Title: VAPA (VAMP associated protein A), Canis lupus [E2R580]

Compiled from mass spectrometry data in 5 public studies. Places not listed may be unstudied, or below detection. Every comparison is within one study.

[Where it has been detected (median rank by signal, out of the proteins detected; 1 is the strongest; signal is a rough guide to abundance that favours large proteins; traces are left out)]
endothelial colony-forming cells | rank 380 of 7200 (1 study)
MDCK cells (Canis lupus familiaris with Influenza A virus) | rank 430 of 1300 (1 study)
SI-6 cells (Canis lupus familiaris with Influenza A virus) | rank 490 of 1300 (1 study)

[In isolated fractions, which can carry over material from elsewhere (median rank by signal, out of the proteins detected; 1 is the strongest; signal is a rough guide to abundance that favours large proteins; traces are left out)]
cecum, mucus | rank 500 of 2700 (1 study)
distal colon, mucus | rank 580 of 3600 (1 study)
duodenum, mucus | rank 700 of 3300 (1 study)
jejunum, mucus | rank 720 of 3500 (1 study)
proximal colon, mucus | rank 870 of 3200 (1 study)

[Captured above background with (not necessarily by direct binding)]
streptavidin pull-downs from canine MDCK cells stably expressing OSBP-TurboID-HA vs streptavidin pull-downs from wild-type canine MDCK cells without TurboID | OSBP-TurboID vs wild-type cells without TurboID | quantified only in DMSO (n=3)
anti-GFP pull-downs from MDCK-C7 cells expressing tagged human claudins or GFP | claudin 1 pull-down vs GFP alone | 2.1x (n=4)
anti-GFP pull-downs from MDCK-C7 cells expressing tagged human claudins or GFP | claudin 14 pull-down vs GFP alone | 2.3x (n=4)
anti-GFP pull-downs from MDCK-C7 cells expressing tagged human claudins or GFP | claudin 15 pull-down vs GFP alone | 2.3x (n=4)
anti-GFP pull-downs from MDCK-C7 cells expressing tagged human claudins or GFP | claudin 18.1 pull-down vs GFP alone | 2.8x (n=4); this study has 3 more such comparisons